Title: Danio rerio ssbp1 Single-stranded DNA-binding protein, mitochondrial [B8A5I7]

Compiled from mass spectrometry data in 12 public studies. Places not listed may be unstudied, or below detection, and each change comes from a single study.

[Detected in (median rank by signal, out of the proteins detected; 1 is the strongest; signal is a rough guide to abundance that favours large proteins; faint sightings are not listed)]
- endothelial cells	#440 of 2000 (1 study)
- brain	#300 of 800 (1 study)
- sperm	#800 of 4700 (1 study)
- embryo	#970 of 5700 (2 studies, 520 to 1400)
- atrium	#1400 of 5300 (1 study)
- ventricle	#1400 of 5000 (1 study)
- liver	#1500 of 5200 (1 study)
- gastrointestinal tract	#1100 of 1700 (1 study)
- eye	#1400 of 2700 (1 study)
- larva	#2200 of 6000 (1 study)
- PAC2 cells	#2600 of 6400 (1 study)
- larval trunk	#3900 of 5700 (1 study)